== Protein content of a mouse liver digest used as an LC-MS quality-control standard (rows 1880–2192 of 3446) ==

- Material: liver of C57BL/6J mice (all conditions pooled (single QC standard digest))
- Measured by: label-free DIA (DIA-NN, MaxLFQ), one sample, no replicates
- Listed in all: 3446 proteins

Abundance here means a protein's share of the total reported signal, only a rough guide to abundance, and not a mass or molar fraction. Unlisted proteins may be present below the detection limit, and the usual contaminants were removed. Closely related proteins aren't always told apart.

Ipo4: 34 ppm; Esrp2: 34 ppm; Smap2: 34 ppm; Pfas: 34 ppm; Rab10: 34 ppm; Snx12: 34 ppm; Nudt5: 34 ppm; Snf8: 34 ppm; Msmo1: 34 ppm; Acot4: 34 ppm; Tnpo1: 34 ppm; Them4: 34 ppm; Fxr2: 34 ppm; Scfd1: 34 ppm; Lmf2: 33 ppm; Dhrs7b: 33 ppm; Luc7l2: 33 ppm; Epn1: 33 ppm; Strap: 33 ppm; Lhpp: 33 ppm.
Twf2: 33 ppm; Cp: 33 ppm; Osbpl9: 33 ppm; Ddrgk1: 33 ppm; Dcn: 33 ppm; F2: 33 ppm; Gmppa: 33 ppm; Copg2: 33 ppm; Gar1: 33 ppm; Ncstn: 33 ppm; Pdxdc1: 33 ppm; Sco1: 33 ppm; Lmf1: 33 ppm; Tuba1c: 33 ppm; Uba5: 33 ppm; Pex3: 33 ppm; Atg3: 33 ppm; Coq3: 33 ppm; Septin11: 33 ppm; Dusp23: 33 ppm.
Steap3: 33 ppm; Rigi: 32 ppm; Dek: 32 ppm; Plbd1: 32 ppm; Mrrf: 32 ppm; Gba1: 32 ppm; Efhd2: 32 ppm; Azgp1: 32 ppm; Evpl: 32 ppm; Emc4: 32 ppm; Tbl2: 32 ppm; Ostf1: 32 ppm; Tpm4: 32 ppm; Man2b2: 32 ppm; Ap1s1: 32 ppm; Isca2: 32 ppm; Atp6v1h: 32 ppm; Sorbs2: 32 ppm; Lsm8: 32 ppm; Nln: 32 ppm.
Snx9: 32 ppm; Cdc37: 32 ppm; Col4a1: 32 ppm; Xpnpep3: 32 ppm; Ddx50: 32 ppm; Snrpa: 32 ppm; Gfm2: 32 ppm; Rbpms: 32 ppm; Abhd3: 32 ppm; Ubxn1: 32 ppm; Slc25a21: 31 ppm; Sf3a3: 31 ppm; Bub3: 31 ppm; Clec4f: 31 ppm; Znf207: 31 ppm; Xpnpep1: 31 ppm; Selenof: 31 ppm; Kgd4: 31 ppm; Mindy1: 31 ppm; Plcg1: 31 ppm.
Ctsf: 31 ppm; Mybbp1a: 31 ppm; Ddx46: 31 ppm; Bst2: 31 ppm; Tbca: 31 ppm; Agpat3: 31 ppm; Rabgef1: 31 ppm; Zbtb8os: 31 ppm; Rprd1b: 31 ppm; Hmox2: 31 ppm; Rhot1: 31 ppm; Tmx1: 31 ppm; Mrpl28: 31 ppm; Naa50: 31 ppm; Lmnb2: 31 ppm; Mrpl37: 30 ppm; Srr: 30 ppm; Nme3: 30 ppm; Mrps23: 30 ppm; L3hypdh: 30 ppm.
Cbx1: 30 ppm; Mrps6: 30 ppm; Afg3l2: 30 ppm; Naa15: 30 ppm; Ptcd3: 30 ppm; Csnk2a1: 30 ppm; Slc25a23: 30 ppm; Rhot2: 30 ppm; Cacybp: 30 ppm; Pex6: 30 ppm; Afdn: 30 ppm; Snap29: 30 ppm; Sephs1: 30 ppm; Dguok: 30 ppm; Dbnl: 30 ppm; Rraga: 30 ppm; Fhip2a: 30 ppm; Pqbp1: 30 ppm; Lrrc47: 30 ppm; Fastkd1: 30 ppm.
Braf: 30 ppm; Mmab: 30 ppm; Paip1: 30 ppm; Mrpl58: 30 ppm; Ndufb7: 30 ppm; Coa7: 30 ppm; Stoml2: 30 ppm; Abcb10: 30 ppm; Lsm6: 29 ppm; Ptbp3: 29 ppm; Wdr11: 29 ppm; Ap3d1: 29 ppm; Ruvbl1: 29 ppm; Gimap4: 29 ppm; Gprin3: 29 ppm; Gm2a: 29 ppm; Tpr: 29 ppm; Diaph1: 29 ppm; Atp6v0a1: 29 ppm; Amfr: 29 ppm.
Ppp1ca: 29 ppm; Cyp4b1: 29 ppm; Glg1: 29 ppm; Lin7a: 29 ppm; Marcks: 29 ppm; Adpgk: 29 ppm; Jup: 29 ppm; Pla2g12b: 29 ppm; Mrpl9: 29 ppm; Mrps17: 29 ppm; Drg1: 29 ppm; Mtnd5: 29 ppm; Dtx3l: 29 ppm; Fam98a: 29 ppm; Pitrm1: 29 ppm; Ppp3ca: 28 ppm; Ociad2: 28 ppm; Nfib: 28 ppm; Uqcrh: 28 ppm; Npepps: 28 ppm.
Ctsl: 28 ppm; Orm1: 28 ppm; Tapbp: 28 ppm; Vamp8: 28 ppm; Nudt8: 28 ppm; Cd47: 28 ppm; Emilin1: 28 ppm; Igbp1: 28 ppm; Smc3: 28 ppm; Ptges3: 28 ppm; Bccip: 28 ppm; Ndufaf1: 28 ppm; Yes1: 28 ppm; Babam2: 28 ppm; Nmnat1: 28 ppm; Pdk2: 28 ppm; Sorbs1: 28 ppm; Lclat1: 28 ppm; Ythdf3: 28 ppm; Pfkm: 28 ppm.
Tor1aip2: 28 ppm; Lbr: 28 ppm; Cdc42bpb: 28 ppm; Ampd2: 28 ppm; Bag6: 27 ppm; Tm9sf3: 27 ppm; Kif5b: 27 ppm; Itih2: 27 ppm; Casp3: 27 ppm; Nudcd2: 27 ppm; Man1a1: 27 ppm; Mvk: 27 ppm; Ppox: 27 ppm; Mrpl11: 27 ppm; Mb: 27 ppm; Necap1: 27 ppm; Ppih: 27 ppm; Ndufaf3: 27 ppm; Sgta: 27 ppm; Colgalt1: 27 ppm.
Ckap5: 27 ppm; Safb: 27 ppm; Pef1: 27 ppm; Icam1: 27 ppm; Bckdhb: 27 ppm; Srrm2: 27 ppm; Mat2b: 27 ppm; Rbm25: 27 ppm; Pex14: 27 ppm; Srsf9: 27 ppm; Etnk2: 27 ppm; Etfrf1: 27 ppm; Mta2: 26 ppm; Parp1: 26 ppm; Itprid2: 26 ppm; Acmsd: 26 ppm; Rab5c: 26 ppm; Mycbp: 26 ppm; Uchl5: 26 ppm; Tom1: 26 ppm.
Sra1: 26 ppm; Timm23: 26 ppm; Mrps35: 26 ppm; Slk: 26 ppm; Atg7: 26 ppm; Dlg1: 26 ppm; Ecpas: 26 ppm; Kpna1: 26 ppm; Mov10: 26 ppm; Chkb: 26 ppm; Czib: 26 ppm; Maoa: 26 ppm; Pank1: 26 ppm; Abca6: 26 ppm; Cops7a: 26 ppm; Sart1: 26 ppm; Clip1: 26 ppm; Mrps21: 26 ppm; Ubap2l: 26 ppm; Metap2: 26 ppm.
Naa10: 25 ppm; Alg5: 25 ppm; Stat5b: 25 ppm; Lamtor2: 25 ppm; Cops5: 25 ppm; Hip1r: 25 ppm; Mrpl22: 25 ppm; Ero1a: 25 ppm; Gfpt1: 25 ppm; Hexb: 25 ppm; Ccar1: 25 ppm; Ccdc124: 25 ppm; Sec62: 25 ppm; Yars2: 25 ppm; Prkar1a: 25 ppm; Ece1: 25 ppm; C4bpa: 25 ppm; Ppp6c: 25 ppm; Sirt2: 25 ppm; Commd2: 25 ppm.
Chac2: 25 ppm; Sec16b: 25 ppm; Denr: 25 ppm; Arhgap1: 25 ppm; Pitpna: 25 ppm; Ccdc25: 25 ppm; Snrnp40: 25 ppm; Serping1: 25 ppm; Os9: 25 ppm; Ap3m1: 25 ppm; S100a9: 24 ppm; Rbm3: 24 ppm; Pnpt1: 24 ppm; Hspa13: 24 ppm; Slc25a25: 24 ppm; Setd3: 24 ppm; Erh: 24 ppm; Atad1: 24 ppm; Slc16a1: 24 ppm; Tmx3: 24 ppm.
Pgghg: 24 ppm; Atxn2: 24 ppm; Arsb: 24 ppm; Ppt2: 24 ppm; Mdp1: 24 ppm; Fars2: 24 ppm; Inpp1: 24 ppm; Hectd3: 24 ppm; Mrpl21: 24 ppm; Pacsin3: 24 ppm; Map4: 24 ppm; Pir: 24 ppm; Fam210b: 24 ppm; Tagln: 24 ppm; Aarsd1: 24 ppm; Csnk2b: 24 ppm; Crat: 24 ppm; Rbm8a: 24 ppm; Ptpmt1: 24 ppm; Acox3: 24 ppm.
Fam210a: 24 ppm; Mrpl18: 24 ppm; Ermp1: 24 ppm; Hax1: 24 ppm; Arpp19: 24 ppm; Tfr2: 24 ppm; Cpsf3: 24 ppm; Ik: 24 ppm; Thtpa: 24 ppm; Trappc5: 24 ppm; Akap1: 24 ppm; Bcas2: 23 ppm; Huwe1: 23 ppm.